Title: MSMEG_4535, Trehalase, Mycolicibacterium smegmatis

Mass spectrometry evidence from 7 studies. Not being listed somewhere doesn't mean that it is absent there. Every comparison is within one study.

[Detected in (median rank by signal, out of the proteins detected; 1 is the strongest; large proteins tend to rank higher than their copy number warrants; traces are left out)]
• cultured cells: no. 380 of 3200 (6 studies, 140 to 1200)

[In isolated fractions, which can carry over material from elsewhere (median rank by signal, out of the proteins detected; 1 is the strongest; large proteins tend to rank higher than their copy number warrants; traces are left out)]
• cultured cells, soluble fraction: no. 110 of 1600 (1 study)
• cultured cells, ribosomes: no. 230 of 3100 (1 study)